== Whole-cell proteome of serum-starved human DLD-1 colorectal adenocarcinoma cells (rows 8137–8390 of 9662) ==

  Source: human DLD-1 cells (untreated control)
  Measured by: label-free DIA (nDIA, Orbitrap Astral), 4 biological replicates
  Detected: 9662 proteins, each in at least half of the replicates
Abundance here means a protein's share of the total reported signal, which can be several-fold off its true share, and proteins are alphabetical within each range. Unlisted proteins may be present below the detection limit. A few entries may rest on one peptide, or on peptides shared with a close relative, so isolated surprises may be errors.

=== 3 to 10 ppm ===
Gene name,Accession,Description
ABITRAM,Q9NX38,Protein Abitram
ABTB2,Q8N961,Ankyrin repeat and BTB/POZ domain-containing protein 2
ADAM20,O43506,Disintegrin and metalloproteinase domain-containing protein 20
ADAT1,Q9BUB4,tRNA-specific adenosine deaminase 1
AFMID,Q63HM1,Kynurenine formamidase
AKIP1,Q9NQ31,A-kinase-interacting protein 1
AKR1C3,P42330,Aldo-keto reductase family 1 member C3
ALG14,Q96F25,UDP-N-acetylglucosamine transferase subunit ALG14
ALKBH1,Q13686,Nucleic acid dioxygenase ALKBH1
ANKRD44,Q8N8A2,Serine/threonine-protein phosphatase 6 regulatory ankyrin repeat subunit B
ANTKMT,Q9BQD7,Adenine nucleotide translocase lysine N-methyltransferase
ARHGAP42,A6NI28,Rho GTPase-activating protein 42
ARHGEF28,Q8N1W1,Rho guanine nucleotide exchange factor 28
ARL5A,Q9Y689,ADP-ribosylation factor-like protein 5A
ATG14,Q6ZNE5,Beclin 1-associated autophagy-related key regulator
ATPSCKMT,Q6P4H8,ATP synthase subunit C lysine N-methyltransferase
AZI2,Q9H6S1,5-azacytidine-induced protein 2
B3GALNT1,O75752,"UDP-GalNAc:beta-1,3-N-acetylgalactosaminyltransferase 1"
BBS2,Q9BXC9,BBSome complex member BBS2
BCDIN3D,Q7Z5W3,RNA 5'-monophosphate methyltransferase
BCL2L2,Q92843,Bcl-2-like protein 2
BCL9,O00512,B-cell CLL/lymphoma 9 protein
C15orf40,Q8WUR7,UPF0235 protein C15orf40
C1orf159,Q96HA4,Uncharacterized protein C1orf159
C1orf43,Q9BWL3,Protein C1orf43
C2CD3,Q4AC94,C2 domain-containing protein 3
CARD14,Q9BXL6,Caspase recruitment domain-containing protein 14
CCDC120,Q96HB5,Coiled-coil domain-containing protein 120
CCDC61,Q9Y6R9,Centrosomal protein CCDC61
CCP110,O43303,Centriolar coiled-coil protein of 110 kDa
CD274,Q9NZQ7,Programmed cell death 1 ligand 1
CDC42EP5,Q6NZY7,Cdc42 effector protein 5
CEP104,O60308,Centrosomal protein of 104 kDa
CEP152,O94986,Centrosomal protein of 152 kDa
CFAP410,O43822,Cilia- and flagella-associated protein 410
CLIP4,Q8N3C7,CAP-Gly domain-containing linker protein 4
CLK1,P49759,Dual specificity protein kinase CLK1
CLOCK,O15516,Circadian locomoter output cycles protein kaput
CNK3/IPCEF1,G9CGD6,CNK3/IPCEF1 fusion protein
CTC1,Q2NKJ3,CST complex subunit CTC1
CYBRD1,Q53TN4,Plasma membrane ascorbate-dependent reductase CYBRD1
CYP2U1,Q7Z449,Cytochrome P450 2U1
DEPDC5,O75140,GATOR1 complex protein DEPDC5
DNAJC14,Q6Y2X3,DnaJ homolog subfamily C member 14
DNAJC30,Q96LL9,"DnaJ homolog subfamily C member 30, mitochondrial"
DNAL1,Q4LDG9,Dynein axonemal light chain 1
DYNC1I1,O14576,Cytoplasmic dynein 1 intermediate chain 1
ECM1,Q16610,Extracellular matrix protein 1
EEPD1,Q7L9B9,Endonuclease/exonuclease/phosphatase family domain-containing protein 1
EIF2AK1,Q9BQI3,Eukaryotic translation initiation factor 2-alpha kinase 1
ENTPD5,O75356,Nucleoside diphosphate phosphatase ENTPD5
EPHB1,P54762,Ephrin type-B receptor 1
EPHB6,O15197,Ephrin type-B receptor 6
EVI5L,Q96CN4,EVI5-like protein
FAM204A,Q9H8W3,Protein FAM204A
FARS2,O95363,"Phenylalanine--tRNA ligase, mitochondrial"
FBXW5,Q969U6,F-box/WD repeat-containing protein 5
FER,P16591,Tyrosine-protein kinase Fer
FGFR3,P22607,Fibroblast growth factor receptor 3
FNIP2,Q9P278,Folliculin-interacting protein 2
FOXA2,Q9Y261,Hepatocyte nuclear factor 3-beta
FSD1L,Q9BXM9,FSD1-like protein
FUT11,Q495W5,GDP-fucose protein O-fucosyltransferase 4
FZR1,Q9UM11,Fizzy-related protein homolog
GAL,P22466,Galanin peptides
GALNT5,Q7Z7M9,Polypeptide N-acetylgalactosaminyltransferase 5
GBA2,Q9HCG7,Non-lysosomal glucosylceramidase
GJB2,P29033,Gap junction beta-2 protein
GLYCTK,Q8IVS8,Glycerate kinase
HASPIN,Q8TF76,Serine/threonine-protein kinase haspin
HIVEP1,P15822,Zinc finger protein 40
HLA-E,P13747,"HLA class I histocompatibility antigen, alpha chain E"
HLA-H,P01893,"Putative HLA class I histocompatibility antigen, alpha chain H"
HMGN4,O00479,High mobility group nucleosome-binding domain-containing protein 4
HROB,Q8N3J3,Homologous recombination OB-fold protein
IFT22,Q9H7X7,Intraflagellar transport protein 22 homolog
INO80B,Q9C086,INO80 complex subunit B
IPMK,Q8NFU5,Inositol polyphosphate multikinase
IPP,Q9Y573,Actin-binding protein IPP
IQCJ-SCHIP1,B3KU38,IQCJ-SCHIP1 readthrough transcript protein
IRF7,Q92985,Interferon regulatory factor 7
IRS2,Q9Y4H2,Insulin receptor substrate 2
ISG20,Q96AZ6,Interferon-stimulated gene 20 kDa protein
JADE2,Q9NQC1,E3 ubiquitin-protein ligase Jade-2
JOSD1,Q15040,Josephin-1
KATNBL1,Q9H079,KATNB1-like protein 1
KBTBD6,Q86V97,Kelch repeat and BTB domain-containing protein 6
KCNMA1,Q12791,Calcium-activated potassium channel subunit alpha-1
KICS2,Q96MD2,KICSTOR subunit 2
KLHDC10,Q6PID8,Kelch domain-containing protein 10
KLHL36,Q8N4N3,Kelch-like protein 36
LDB1,Q86U70,LIM domain-binding protein 1
LRG1,P02750,Leucine-rich alpha-2-glycoprotein
LTBR,P36941,Tumor necrosis factor receptor superfamily member 3
LYSMD3,Q7Z3D4,LysM and putative peptidoglycan-binding domain-containing protein 3
MAML1,Q92585,Mastermind-like protein 1
MAP3K21,Q5TCX8,Mitogen-activated protein kinase kinase kinase 21
MBLAC1,A4D2B0,Metallo-beta-lactamase domain-containing protein 1
MDM2,Q00987,E3 ubiquitin-protein ligase Mdm2
MIIP,Q5JXC2,Migration and invasion-inhibitory protein
MLH3,Q9UHC1,DNA mismatch repair protein Mlh3
MT-CO3,P00414,Cytochrome c oxidase subunit 3
NATD1,Q8N6N6,Protein NATD1
NDEL1,Q9GZM8,Nuclear distribution protein nudE-like 1
NDST2,P52849,Bifunctional heparan sulfate N-deacetylase/N-sulfotransferase 2
NEDD9,Q14511,Enhancer of filamentation 1
NEURL4,Q96JN8,Neuralized-like protein 4
NTN4,Q9HB63,Netrin-4
NUAK2,Q9H093,NUAK family SNF1-like kinase 2
PACC1,Q9H813,Proton-activated chloride channel
PAX9,P55771,Paired box protein Pax-9
PBLD,P30039,Phenazine biosynthesis-like domain-containing protein
PGAP4,Q9BRR3,GPI-N-acetylgalactosamine transferase PGAP4
PGAP6,Q9HCN3,Post-GPI attachment to proteins factor 6
PHLPP2,Q6ZVD8,PH domain leucine-rich repeat-containing protein phosphatase 2
PLEKHA3,Q9HB20,Pleckstrin homology domain-containing family A member 3
PLLP,Q9Y342,Plasmolipin
POC5,Q8NA72,Centrosomal protein POC5
POLD4,Q9HCU8,DNA polymerase delta subunit 4
POLL,Q9UGP5,DNA polymerase lambda
POLQ,O75417,DNA polymerase theta
PPP2R3C,Q969Q6,Serine/threonine-protein phosphatase 2A regulatory subunit B'' subunit gamma
PROS1,P07225,Vitamin K-dependent protein S
RAB1C,Q92928,Putative Ras-related protein Rab-1C
RAD51D,O75771,DNA repair protein RAD51 homolog 4
RASSF3,Q86WH2,Ras association domain-containing protein 3
RBPMS2,Q6ZRY4,RNA-binding protein with multiple splicing 2
RCBTB1,Q8NDN9,RCC1 and BTB domain-containing protein 1
RCHY1,Q96PM5,RING finger and CHY zinc finger domain-containing protein 1
RDH12,Q96NR8,Retinol dehydrogenase 12
RETREG1,Q9H6L5,Reticulophagy regulator 1
RNF13,O43567,E3 ubiquitin-protein ligase RNF13
RNF135,Q8IUD6,E3 ubiquitin-protein ligase RNF135
RNF168,Q8IYW5,E3 ubiquitin-protein ligase RNF168
RNF19B,Q6ZMZ0,E3 ubiquitin-protein ligase RNF19B
ROGDI,Q9GZN7,Protein rogdi homolog
RSRP1,Q9BUV0,Arginine/serine-rich protein 1
RTN2,O75298,Reticulon-2
SBSPON,Q8IVN8,Somatomedin-B and thrombospondin type-1 domain-containing protein
SCLT1,Q96NL6,Sodium channel and clathrin linker 1
SDCCAG8,Q86SQ7,Serologically defined colon cancer antigen 8
SEMA4C,Q9C0C4,Semaphorin-4C
SERAC1,Q96JX3,Protein SERAC1
SFMBT1,Q9UHJ3,Scm-like with four MBT domains protein 1
SFR1,Q86XK3,Swi5-dependent recombination DNA repair protein 1 homolog
SH3BP5,O60239,SH3 domain-binding protein 5
SHC3,Q92529,SHC-transforming protein 3
SHFL,Q9NUL5,Shiftless antiviral inhibitor of ribosomal frameshifting protein
SLC25A38,Q96DW6,Mitochondrial glycine transporter
SLC35A5,Q9BS91,UDP-sugar transporter protein SLC35A5
SLX4,Q8IY92,Structure-specific endonuclease subunit SLX4
SMURF2,Q9HAU4,E3 ubiquitin-protein ligase SMURF2
SNAPC1,Q16533,snRNA-activating protein complex subunit 1
SNRNP25,Q9BV90,U11/U12 small nuclear ribonucleoprotein 25 kDa protein
SPINDOC,Q9BUA3,Spindlin interactor and repressor of chromatin-binding protein
SPRED2,Q7Z698,"Sprouty-related, EVH1 domain-containing protein 2"
SREBF1,P36956,Sterol regulatory element-binding protein 1
SRF,P11831,Serum response factor
SRPX,P78539,Sushi repeat-containing protein SRPX
STK11,Q15831,Serine/threonine-protein kinase STK11
SUMO3,P55854,Small ubiquitin-related modifier 3
SYS1,Q8N2H4,Protein SYS1 homolog
TAF1D,Q9H5J8,TATA box-binding protein-associated factor RNA polymerase I subunit D
TATDN2,Q93075,3'-5' RNA nuclease TATDN2
TBC1D29P,Q9UFV1,Putative TBC1 domain family member 29
TBC1D8,O95759,TBC1 domain family member 8
TENT2,Q6PIY7,Poly(A) RNA polymerase GLD2
TFE3,P19532,Transcription factor E3
TFPT,P0C1Z6,TCF3 fusion partner
TGFA,P01135,Protransforming growth factor alpha
TMCO6,Q96DC7,Transmembrane and coiled-coil domain-containing protein 6
TMEM184A,Q6ZMB5,Transmembrane protein 184A
TMEM268,Q5VZI3,Transmembrane protein 268
TMEM94,Q12767,Transmembrane protein 94
TRANK1,O15050,TPR and ankyrin repeat-containing protein 1
TRIM72,Q6ZMU5,Tripartite motif-containing protein 72
TSC22D2,O75157,TSC22 domain family protein 2
TUBA8,Q9NY65,Tubulin alpha-8 chain
TUBE1,Q9UJT0,Tubulin epsilon chain
USP20,Q9Y2K6,Ubiquitin carboxyl-terminal hydrolase 20
USP41,Q3LFD5,Putative ubiquitin carboxyl-terminal hydrolase 41
VCPKMT,Q9H867,Protein N-lysine methyltransferase METTL21D
WDR19,Q8NEZ3,WD repeat-containing protein 19
WDR25,Q64LD2,WD repeat-containing protein 25
WNK2,Q9Y3S1,Serine/threonine-protein kinase WNK2
XK,P51811,Endoplasmic reticulum membrane adapter protein XK
ZBTB48,P10074,Zinc finger and BTB domain-containing protein 48
ZC3H12C,Q9C0D7,Probable ribonuclease ZC3H12C
ZDHHC18,Q9NUE0,Palmitoyltransferase ZDHHC18
ZDHHC21,Q8IVQ6,Palmitoyltransferase ZDHHC21
ZHX1,Q9UKY1,Zinc fingers and homeoboxes protein 1
ZKSCAN3,Q9BRR0,Zinc finger protein with KRAB and SCAN domains 3
ZNF121,P58317,Zinc finger protein 121
ZNF317,Q96PQ6,Zinc finger protein 317
ZNF443,Q9Y2A4,Zinc finger protein 443
ZNF791,Q3KP31,Zinc finger protein 791
ZNF827,Q17R98,Zinc finger protein 827
ZSCAN26,Q16670,Zinc finger and SCAN domain-containing protein 26

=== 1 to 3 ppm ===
Gene,Accession,Name
ADGRL1,O94910,Adhesion G protein-coupled receptor L1
ATP7B,P35670,Copper-transporting ATPase 2
BRMS1,Q9HCU9,Breast cancer metastasis-suppressor 1
CDCA4,Q9BXL8,Cell division cycle-associated protein 4
CDK19,Q9BWU1,Cyclin-dependent kinase 19
CDT1,Q9H211,DNA replication factor Cdt1
CENPT,Q96BT3,Centromere protein T
CERK,Q8TCT0,Ceramide kinase
CLDN1,O95832,Claudin-1
CRTC3,Q6UUV7,CREB-regulated transcription coactivator 3
CYP4V2,Q6ZWL3,Cytochrome P450 4V2
DBP,Q10586,D site-binding protein
DCAF4,Q8WV16,DDB1- and CUL4-associated factor 4
DGKQ,P52824,Diacylglycerol kinase theta
DYNC2LI1,Q8TCX1,Cytoplasmic dynein 2 light intermediate chain 1
FAM89A,Q96GI7,Protein FAM89A
FBXO6,Q9NRD1,F-box only protein 6
FBXW2,Q9UKT8,F-box/WD repeat-containing protein 2
FOXN3,O00409,Forkhead box protein N3
FOXO3,O43524,Forkhead box protein O3
GPC4,O75487,Glypican-4
IDS,P22304,Iduronate 2-sulfatase
KATNAL1,Q9BW62,Katanin p60 ATPase-containing subunit A-like 1
KSR1,Q8IVT5,Kinase suppressor of Ras 1
LDHAL6A,Q6ZMR3,L-lactate dehydrogenase A-like 6A
LEPROTL1,O95214,Leptin receptor overlapping transcript-like 1
LETM2,Q2VYF4,"LETM1 domain-containing protein LETM2, mitochondrial"
LTO1,Q8WV07,Protein LTO1 homolog
MAF1,Q9H063,Repressor of RNA polymerase III transcription MAF1 homolog
MFSD12,Q6NUT3,Major facilitator superfamily domain-containing protein 12
PAQR4,Q8N4S7,Progestin and adipoQ receptor family member 4
PCGF3,Q3KNV8,Polycomb group RING finger protein 3
PDK2,Q15119,"[Pyruvate dehydrogenase (acetyl-transferring)] kinase isozyme 2, mitochondrial"
PEAK1,Q9H792,Inactive tyrosine-protein kinase PEAK1
PLAGL2,Q9UPG8,Zinc finger protein PLAGL2
PORCN,Q9H237,Protein-serine O-palmitoleoyltransferase porcupine
QRICH2,Q9H0J4,Glutamine-rich protein 2
RNF7,Q9UBF6,RING-box protein 2
SESN1,Q9Y6P5,Sestrin-1
SLC25A39,Q9BZJ4,Mitochondrial glutathione transporter SLC25A39
SLC49A4,Q96SL1,Solute carrier family 49 member 4
SNX10,Q9Y5X0,Sorting nexin-10
SOWAHB,A6NEL2,Ankyrin repeat domain-containing protein SOWAHB
SPOP,O43791,Speckle-type POZ protein
SPRING1,Q9H741,SREBP regulating gene protein
SUPT3H,O75486,Transcription initiation protein SPT3 homolog
TASP1,Q9H6P5,Threonine aspartase 1
TCP11L2,Q8N4U5,T-complex protein 11-like protein 2
TMEM17,Q86X19,Transmembrane protein 17
TMEM52B,Q4KMG9,Transmembrane protein 52B
TOB2,Q14106,Protein Tob2
TP53I11,O14683,Tumor protein p53-inducible protein 11
TPGS1,Q6ZTW0,Tubulin polyglutamylase complex subunit 1
WTIP,A6NIX2,Wilms tumor protein 1-interacting protein
ZHX1-C8orf76,Q96EF9,"Zinc fingers and homeoboxes protein 1, isoform 2"
ZNF669,Q96BR6,Zinc finger protein 669